Protein content of human SNU-423 hepatocellular carcinoma cells carrying an empty lentiviral vector (rows 1–299 of 6596)

SNU-423 is a human hepatocellular carcinoma cell line in which the putative RNA 5-methylcytosine methyltransferase gene NSUN7 is silenced by promoter CpG island hypermethylation. These cells were transduced with an empty lentiviral vector, sorted and cultured as the control for NSUN7 restoration. Whole-cell lysates were digested and measured by TMT-labelled mass spectrometry.

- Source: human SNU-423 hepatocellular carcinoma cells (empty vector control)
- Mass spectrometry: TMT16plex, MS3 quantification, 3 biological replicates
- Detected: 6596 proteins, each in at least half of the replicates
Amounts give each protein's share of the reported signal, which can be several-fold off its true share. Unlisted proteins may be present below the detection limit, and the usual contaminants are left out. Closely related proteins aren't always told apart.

Gene name,Protein,Amount (%)
AHNAK,Neuroblast differentiation-associated protein AHNAK,2.2
FLNA,Filamin-A,0.97
VIM,Vimentin,0.91
MYH9,Myosin-9,0.78
PGK1,Phosphoglycerate kinase 1,0.74
FLNB,Filamin-B,0.61
FLNC,Filamin-C,0.59
ENO1,Alpha-enolase,0.54
EEF2,Elongation factor 2,0.49
PLEC,Plectin,0.48
HSPA5,Endoplasmic reticulum chaperone BiP,0.44
PRKDC,DNA-dependent protein kinase catalytic subunit,0.4
HSPD1,"60 kDa heat shock protein, mitochondrial",0.36
NPM1,Nucleophosmin,0.36
TKT,Transketolase,0.35
ANXA2,Annexin A2,0.34
DYNC1H1,Cytoplasmic dynein 1 heavy chain 1,0.32
P4HB,Protein disulfide-isomerase,0.32
PFN1,Profilin-1,0.32
VCL,Vinculin,0.31
LDHA,L-lactate dehydrogenase A chain,0.31
GAPDH,Glyceraldehyde-3-phosphate dehydrogenase,0.3
PKM,Pyruvate kinase PKM,0.29
LMNA,Prelamin-A/C,0.28
ALDOA,Fructose-bisphosphate aldolase A,0.27
NCL,Nucleolin,0.27
HSPA8,Heat shock cognate 71 kDa protein,0.26
RAN,GTP-binding nuclear protein Ran,0.25
CCT5,T-complex protein 1 subunit epsilon,0.25
CALR,Calreticulin,0.24
MYOF,Myoferlin,0.24
PPIA,Peptidyl-prolyl cis-trans isomerase A,0.23
TLN1,Talin-1,0.23
RRBP1,Ribosome-binding protein 1,0.23
STIP1,Stress-induced-phosphoprotein 1,0.22
MSN,Moesin,0.22
HSP90B1,Endoplasmin,0.22
CAP1,Adenylyl cyclase-associated protein 1,0.22
SPTAN1,"Spectrin alpha chain, non-erythrocytic 1",0.22
NONO,Non-POU domain-containing octamer-binding protein,0.21
MAP4,Microtubule-associated protein 4,0.21
FASN,Fatty acid synthase,0.21
HSP90AB1,Heat shock protein HSP 90-beta,0.21
LRPPRC,"Leucine-rich PPR motif-containing protein, mitochondrial",0.2
CCT8,T-complex protein 1 subunit theta,0.2
HSP90AA1,Heat shock protein HSP 90-alpha,0.2
CLTC,Clathrin heavy chain 1,0.2
MACF1,"Microtubule-actin cross-linking factor 1, isoforms 1/2/3/4/5",0.2
WDR1,WD repeat-containing protein 1,0.19
HSPA9,"Stress-70 protein, mitochondrial",0.19
SPTBN1,"Spectrin beta chain, non-erythrocytic 1",0.19
DST,Dystonin,0.19
CD44,CD44 antigen,0.18
EEF1G,Elongation factor 1-gamma,0.18
TPR,Nucleoprotein TPR,0.17
H4C1,Histone H4,0.17
MKI67,Proliferation marker protein Ki-67,0.17
TPI1,Triosephosphate isomerase,0.16
HSPA4,Heat shock 70 kDa protein 4,0.16
DSTN,Destrin,0.16
RPL12,Large ribosomal subunit protein uL11,0.16
PRDX1,Peroxiredoxin-1,0.16
RPS2,Small ribosomal subunit protein uS5,0.16
RPS3,Small ribosomal subunit protein uS3,0.15
ACTN4,Alpha-actinin-4,0.15
IQGAP1,Ras GTPase-activating-like protein IQGAP1,0.15
DHX9,ATP-dependent RNA helicase A,0.14
EPRS1,Bifunctional glutamate/proline--tRNA ligase,0.14
RPL7A,Large ribosomal subunit protein eL8,0.13
HNRNPU,Heterogeneous nuclear ribonucleoprotein U,0.13
YWHAG,14-3-3 protein gamma,0.13
DDX21,Nucleolar RNA helicase 2,0.13
HUWE1,E3 ubiquitin-protein ligase HUWE1,0.13
RPL4,Large ribosomal subunit protein uL4,0.13
HNRNPK,Heterogeneous nuclear ribonucleoprotein K,0.13
PRPF8,Pre-mRNA-processing-splicing factor 8,0.13
PDCD6IP,Programmed cell death 6-interacting protein,0.13
PDIA3,Protein disulfide-isomerase A3,0.13
EZR,Ezrin,0.13
UBA1,Ubiquitin-like modifier-activating enzyme 1,0.13
PSMD2,26S proteasome non-ATPase regulatory subunit 2,0.13
HNRNPM,Heterogeneous nuclear ribonucleoprotein M,0.13
EEF1A1,Elongation factor 1-alpha 1,0.13
EIF3A,Eukaryotic translation initiation factor 3 subunit A,0.13
VCP,Transitional endoplasmic reticulum ATPase,0.13
SNRNP200,U5 small nuclear ribonucleoprotein 200 kDa helicase,0.13
CCT3,T-complex protein 1 subunit gamma,0.12
CCT7,T-complex protein 1 subunit eta,0.12
EEA1,Early endosome antigen 1,0.12
TALDO1,Transaldolase,0.12
HDLBP,Vigilin,0.12
PDIA4,Protein disulfide-isomerase A4,0.12
XRCC5,X-ray repair cross-complementing protein 5,0.12
PFKP,"ATP-dependent 6-phosphofructokinase, platelet type",0.12
DDX46,Probable ATP-dependent RNA helicase DDX46,0.12
UTRN,Utrophin,0.12
PRKCSH,Glucosidase 2 subunit beta,0.12
GCN1,Stalled ribosome sensor GCN1,0.12
YWHAE,14-3-3 protein epsilon,0.11
PCNA,Proliferating cell nuclear antigen,0.11
PDLIM1,PDZ and LIM domain protein 1,0.11
RPS10,Small ribosomal subunit protein eS10,0.11
HSPH1,Heat shock protein 105 kDa,0.11
FBL,rRNA 2'-O-methyltransferase fibrillarin,0.11
SMC1A,Structural maintenance of chromosomes protein 1A,0.11
CCT2,T-complex protein 1 subunit beta,0.11
XRCC6,X-ray repair cross-complementing protein 6,0.11
SF3B2,Splicing factor 3B subunit 2,0.11
CSE1L,Exportin-2,0.11
GANAB,Neutral alpha-glucosidase AB,0.11
EPB41L2,Band 4.1-like protein 2,0.11
G6PD,Glucose-6-phosphate 1-dehydrogenase,0.11
PLS3,Plastin-3,0.11
MVP,Major vault protein,0.11
RPS11,Small ribosomal subunit protein uS17,0.11
KRT18,"Keratin, type I cytoskeletal 18",0.11
RPS12,Small ribosomal subunit protein eS12,0.1
CKAP5,Cytoskeleton-associated protein 5,0.1
ITGB1,Integrin beta-1,0.1
DDX17,Probable ATP-dependent RNA helicase DDX17,0.1
STMN1,Stathmin,0.1
ATP5F1A,"ATP synthase F(1) complex subunit alpha, mitochondrial",0.1
PSMC2,26S proteasome regulatory subunit 7,0.1
COPB1,Coatomer subunit beta,0.1
IARS1,"Isoleucine--tRNA ligase, cytoplasmic",0.1
CALD1,Caldesmon,0.1
BCAP31,B-cell receptor-associated protein 31,0.1
MDH2,"Malate dehydrogenase, mitochondrial",0.1
SEPTIN9,Septin-9,0.1
G3BP1,Ras GTPase-activating protein-binding protein 1,0.1
GLRX3,Glutaredoxin-3,0.1
MAP1B,Microtubule-associated protein 1B,0.099
CORO1C,Coronin-1C,0.099
NME2,Nucleoside diphosphate kinase B,0.099
TCP1,T-complex protein 1 subunit alpha,0.099
EIF5A,Eukaryotic translation initiation factor 5A-1,0.098
ACLY,ATP-citrate synthase,0.098
FASTKD2,"FAST kinase domain-containing protein 2, mitochondrial",0.097
UBR4,E3 ubiquitin-protein ligase UBR4,0.097
PSMD3,26S proteasome non-ATPase regulatory subunit 3,0.096
OLA1,Obg-like ATPase 1,0.096
RTCB,RNA-splicing ligase RtcB homolog,0.096
CCT4,T-complex protein 1 subunit delta,0.096
TUFM,"Elongation factor Tu, mitochondrial",0.096
COPA,Coatomer subunit alpha,0.096
DSP,Desmoplakin,0.096
LMNB1,Lamin-B1,0.096
GPI,Glucose-6-phosphate isomerase,0.095
COL6A3,Collagen alpha-3(VI) chain,0.095
RARS1,"Arginine--tRNA ligase, cytoplasmic",0.095
HNRNPA2B1,Heterogeneous nuclear ribonucleoproteins A2/B1,0.094
RPL35A,Large ribosomal subunit protein eL33,0.094
RPS3A,Small ribosomal subunit protein eS1,0.094
NUMA1,Nuclear mitotic apparatus protein 1,0.093
HADHA,"Trifunctional enzyme subunit alpha, mitochondrial",0.093
CKAP4,Cytoskeleton-associated protein 4,0.092
ACTN1,Alpha-actinin-1,0.092
TGM2,Protein-glutamine gamma-glutamyltransferase 2,0.092
PYGB,"Glycogen phosphorylase, brain form",0.092
TAGLN2,Transgelin-2,0.091
SFPQ,"Splicing factor, proline- and glutamine-rich",0.091
YARS1,"Tyrosine--tRNA ligase, cytoplasmic",0.09
CAND1,Cullin-associated NEDD8-dissociated protein 1,0.09
PARP1,Poly [ADP-ribose] polymerase 1,0.09
CCT6A,T-complex protein 1 subunit zeta,0.09
DARS1,"Aspartate--tRNA ligase, cytoplasmic",0.09
LMNB2,Lamin-B2,0.089
AHNAK2,Protein AHNAK2,0.089
QARS1,Glutamine--tRNA ligase,0.089
KPNB1,Importin subunit beta-1,0.089
CAST,Calpastatin,0.088
NUDC,Nuclear migration protein nudC,0.087
PPIB,Peptidyl-prolyl cis-trans isomerase B,0.087
RPL18A,Large ribosomal subunit protein eL20,0.087
RANBP2,E3 SUMO-protein ligase RanBP2,0.086
ILF3,Interleukin enhancer-binding factor 3,0.086
TXNRD1,"Thioredoxin reductase 1, cytoplasmic",0.086
FARSB,Phenylalanine--tRNA ligase beta subunit,0.086
SF3B1,Splicing factor 3B subunit 1,0.086
RPL3,Large ribosomal subunit protein uL3,0.086
RPS4X,"Small ribosomal subunit protein eS4, X isoform",0.085
HNRNPA3,Heterogeneous nuclear ribonucleoprotein A3,0.085
ACSL4,Long-chain-fatty-acid--CoA ligase 4,0.085
HNRNPUL2,Heterogeneous nuclear ribonucleoprotein U-like protein 2,0.085
DPYSL3,Dihydropyrimidinase-related protein 3,0.084
AHCY,Adenosylhomocysteinase,0.084
MYH10,Myosin-10,0.083
SF3B3,Splicing factor 3B subunit 3,0.083
DHX15,ATP-dependent RNA helicase DHX15,0.083
NOP56,Nucleolar protein 56,0.083
FH,"Fumarate hydratase, mitochondrial",0.083
CTTN,Src substrate cortactin,0.082
ESYT1,Extended synaptotagmin-1,0.081
HNRNPD,Heterogeneous nuclear ribonucleoprotein D0,0.081
EIF4G1,Eukaryotic translation initiation factor 4 gamma 1,0.081
EIF3L,Eukaryotic translation initiation factor 3 subunit L,0.081
RPS27A,Ubiquitin-ribosomal protein eS31 fusion protein,0.081
RPL5,Large ribosomal subunit protein uL18,0.081
RPL7,Large ribosomal subunit protein uL30,0.081
HNRNPR,Heterogeneous nuclear ribonucleoprotein R,0.081
ALDH18A1,Delta-1-pyrroline-5-carboxylate synthase,0.08
KARS1,Lysine--tRNA ligase,0.08
SMC4,Structural maintenance of chromosomes protein 4,0.08
RPN1,Dolichyl-diphosphooligosaccharide--protein glycosyltransferase subunit 1,0.079
RBM28,RNA-binding protein 28,0.079
ANXA6,Annexin A6,0.079
TRIM28,Transcription intermediary factor 1-beta,0.079
HSPE1,"10 kDa heat shock protein, mitochondrial",0.079
MAPRE1,Microtubule-associated protein RP/EB family member 1,0.079
SET,Protein SET,0.079
RPL21,Large ribosomal subunit protein eL21,0.079
EIF5B,Eukaryotic translation initiation factor 5B,0.078
IMMT,MICOS complex subunit MIC60,0.078
MRPL11,Large ribosomal subunit protein uL11m,0.078
CNN2,Calponin-2,0.078
SART3,"Spliceosome associated factor 3, U4/U6 recycling protein",0.078
PARK7,Parkinson disease protein 7,0.077
CANX,Calnexin,0.076
GOLGB1,Golgin subfamily B member 1,0.076
AKAP12,A-kinase anchor protein 12,0.076
VDAC1,Non-selective voltage-gated ion channel VDAC1,0.075
TPP2,Tripeptidyl-peptidase 2,0.075
IGF2R,Cation-independent mannose-6-phosphate receptor,0.075
COTL1,Coactosin-like protein,0.075
YWHAZ,14-3-3 protein zeta/delta,0.074
RBBP7,Histone-binding protein RBBP7,0.074
NPEPPS,Puromycin-sensitive aminopeptidase,0.074
PSMC6,26S proteasome regulatory subunit 10B,0.074
SND1,Staphylococcal nuclease domain-containing protein 1,0.074
ETFA,"Electron transfer flavoprotein subunit alpha, mitochondrial",0.074
EIF2S3,Eukaryotic translation initiation factor 2 subunit 3,0.073
EML4,Echinoderm microtubule-associated protein-like 4,0.073
DDX1,ATP-dependent RNA helicase DDX1,0.073
LASP1,LIM and SH3 domain protein 1,0.073
RPL10A,Large ribosomal subunit protein uL1,0.073
SMS,Spermine synthase,0.073
GBF1,Golgi-specific brefeldin A-resistance guanine nucleotide exchange factor 1,0.072
SRSF1,Serine/arginine-rich splicing factor 1,0.072
ATP5F1B,"ATP synthase F(1) complex subunit beta, mitochondrial",0.072
IMPDH2,Inosine-5'-monophosphate dehydrogenase 2,0.072
TOP1,DNA topoisomerase 1,0.072
PRRC2C,Protein PRRC2C,0.072
MTHFD1,"C-1-tetrahydrofolate synthase, cytoplasmic",0.072
MCM3,DNA replication licensing factor MCM3,0.071
CHORDC1,Cysteine and histidine-rich domain-containing protein 1,0.071
NOLC1,Nucleolar and coiled-body phosphoprotein 1,0.071
SMC3,Structural maintenance of chromosomes protein 3,0.07
RPLP0,Large ribosomal subunit protein uL10,0.07
ISOC1,Isochorismatase domain-containing protein 1,0.07
PRDX2,Peroxiredoxin-2,0.07
ARHGDIA,Rho GDP-dissociation inhibitor 1,0.07
CAD,Multifunctional protein CAD,0.07
HSPA1A,Heat shock 70 kDa protein 1A,0.069
SF3A1,Splicing factor 3A subunit 1,0.069
PSAP,Prosaposin,0.069
PYGL,"Glycogen phosphorylase, liver form",0.069
PRDX6,Peroxiredoxin-6,0.069
ESD,S-formylglutathione hydrolase,0.069
PSMA1,Proteasome subunit alpha type-1,0.068
KTN1,Kinectin,0.068
RPS23,Small ribosomal subunit protein uS12,0.068
DDB1,DNA damage-binding protein 1,0.068
MATR3,Matrin-3,0.068
PSMD14,26S proteasome non-ATPase regulatory subunit 14,0.068
CTNND1,Catenin delta-1,0.068
TJP2,Tight junction protein 2,0.068
GSTO1,Glutathione S-transferase omega-1,0.068
MCMBP,Mini-chromosome maintenance complex-binding protein,0.068
EFTUD2,116 kDa U5 small nuclear ribonucleoprotein component,0.068
LIMA1,LIM domain and actin-binding protein 1,0.068
EIF3B,Eukaryotic translation initiation factor 3 subunit B,0.068
MCTS1,Malignant T-cell-amplified sequence 1,0.067
SERBP1,SERPINE1 mRNA-binding protein 1,0.067
RRP12,RRP12-like protein,0.067
ATIC,Bifunctional purine biosynthesis protein ATIC,0.067
TJP1,Tight junction protein 1,0.067
GART,Trifunctional purine biosynthetic protein adenosine-3,0.066
RPL9,Large ribosomal subunit protein uL6,0.066
LARP1,La-related protein 1,0.066
ACTR3,Actin-related protein 3,0.065
KHSRP,Far upstream element-binding protein 2,0.065
USP9X,Ubiquitin carboxyl-terminal hydrolase 9X,0.065
LTA4H,Leukotriene A-4 hydrolase,0.064
XPO1,Exportin-1,0.064
LGALS1,Galectin-1,0.064
MAT2A,S-adenosylmethionine synthase isoform type-2,0.064
ATP1A1,Sodium/potassium-transporting ATPase subunit alpha-1,0.063
RPL31,Large ribosomal subunit protein eL31,0.063
TPM4,Tropomyosin alpha-4 chain,0.063
ADAR,Double-stranded RNA-specific adenosine deaminase,0.063
TARS1,"Threonine--tRNA ligase 1, cytoplasmic",0.063
NNT,"NAD(P) transhydrogenase, mitochondrial",0.063
COPB2,Coatomer subunit beta',0.063
CUL4B,Cullin-4B,0.063
PA2G4,Proliferation-associated protein 2G4,0.062
MYLK,"Myosin light chain kinase, smooth muscle",0.062
DDX5,Probable ATP-dependent RNA helicase DDX5,0.062
GARS1,Glycine--tRNA ligase,0.062
PABPC1,Polyadenylate-binding protein 1,0.062

The most abundant proteins are large cytoskeletal and adhesion proteins: AHNAK, filamins A, B and C, vimentin, myosin-9 and plectin. Glycolytic enzymes such as PGK1, ENO1, LDHA and GAPDH also rank high. Together this points to a mesenchymal-like, highly glycolytic carcinoma line rather than a hepatocyte-like one.